== Sus scrofa COX7A2L (Cytochrome c oxidase subunit 7A2 like) ==

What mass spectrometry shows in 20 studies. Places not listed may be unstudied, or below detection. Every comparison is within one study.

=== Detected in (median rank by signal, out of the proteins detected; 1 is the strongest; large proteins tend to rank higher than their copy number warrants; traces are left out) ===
- caudate nucleus  #960 of 5100 (1 study)
- ileum  #840 of 3300 (1 study)
- heart left ventricle  #950 of 3500 (1 study)
- jejunum  #950 of 3500 (1 study)
- sperm  #800 of 1700 (1 study)
- right atrium  #1500 of 5200 (1 study)
- longissimus dorsi muscle  #1500 of 5100 (1 study)
- liver  #1300 of 3700 (2 studies)
- proximal colon  #1300 of 3500 (1 study)
- anterior pituitary cells  #1700 of 6400 (1 study)
- sperm  #840 of 1500 (2 studies, 800 to 890)
- cerebral cortex  #1500 of 4600 (1 study)
- pancreatic ductal organoids  #2100 of 8300 (1 study)
- pancreas  #1900 of 6500 (2 studies, 1700 to 2100)
- left atrium  #1900 of 5200 (1 study)
- granulosa cells  #1600 of 3700 (2 studies, 1500 to 1700)
- right ventricle  #2200 of 5000 (1 study)
- lung  #2200 of 4600 (1 study)
- pituitary gland  #2800 of 6400 (1 study)
- duodenum  #2100 of 3500 (1 study)
- cecum  #2100 of 3500 (1 study)
- lung lower lobe  #2200 of 3200 (1 study)
- left ventricle  #2900 of 5000 (1 study)

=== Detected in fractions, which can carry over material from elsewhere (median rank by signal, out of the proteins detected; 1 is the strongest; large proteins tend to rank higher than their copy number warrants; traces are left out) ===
- gastric parietal cells, stimulation-associated vesicles  #570 of 2400 (1 study)
- gastric parietal cells, tubulovesicles  #590 of 2400 (1 study)

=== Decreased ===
- longissimus dorsi muscle of large-body Lijiang pigs | 6 months vs 0 months old, large-body Lijiang pigs | 1.7-fold (n=3)
- longissimus dorsi muscle of small-body Lijiang pigs | 6 months vs 0 months old, small-body Lijiang pigs | 2.3-fold (n=3)